# Vitis vinifera VIT_17s0000g02900 – ATP synthase subunit beta

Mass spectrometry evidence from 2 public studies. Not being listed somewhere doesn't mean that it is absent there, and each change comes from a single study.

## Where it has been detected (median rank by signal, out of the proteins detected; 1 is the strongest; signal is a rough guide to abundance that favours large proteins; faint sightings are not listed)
- leaf petiole (Vitis vinifera with Grapevine red blotch virus); rank 5 of 4000 (1 study)
- leaf petiole; rank 6 of 3900 (1 study)
- young leaf; rank 29 of 2400 (1 study)
- leaf (Vitis vinifera with Grapevine red blotch virus); rank 34 of 3000 (1 study)
- young leaf (Vitis vinifera with Grapevine red blotch virus); rank 31 of 2400 (1 study)
- leaf; rank 37 of 2900 (1 study)
- berry mesocarp; rank 680 of 1400 (1 study)

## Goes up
- veraison vs pre-veraison — berry mesocarp of Niagara Rosada grapevine — 2.9-fold (n=3)
- post-veraison vs pre-veraison — berry mesocarp of Niagara Rosada grapevine — 9.8-fold (n=3)
- post-veraison vs veraison — berry mesocarp of Niagara Rosada grapevine — 3.4-fold (n=3)